**Energy-coupling factor transporter ATP-binding protein EcfA2 (ecfA2) in Staphylococcus aureus [Q2FER8]**

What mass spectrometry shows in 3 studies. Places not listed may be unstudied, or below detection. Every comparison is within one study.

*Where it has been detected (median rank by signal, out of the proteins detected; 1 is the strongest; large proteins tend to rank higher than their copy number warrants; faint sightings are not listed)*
- cultured cells | #1200 of 1900 (3 studies, 810 to 1200)

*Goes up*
- ciprofloxacin-sensitive Staphylococcus aureus (strain NCTC 8325 background); A549 cell infection environment vs TSB medium: 2.6-fold (n=3)
- ciprofloxacin-resistant Staphylococcus aureus (strain NCTC 8325 background) vs ciprofloxacin-sensitive Staphylococcus aureus (strain NCTC 8325 background); ciprofloxacin-resistant vs ciprofloxacin-sensitive strain, both in TSB medium: 1.8-fold (n=3)

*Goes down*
- Staphylococcus aureus USA300 Lac (JE2) cells; 6 µM L15 (5 h) vs DMSO: 2.1-fold (n=4)
- cells of Staphylococcus aureus USA300 LAC grown in TSB; 16 h vs 3 h of growth: 1.7-fold (n=4)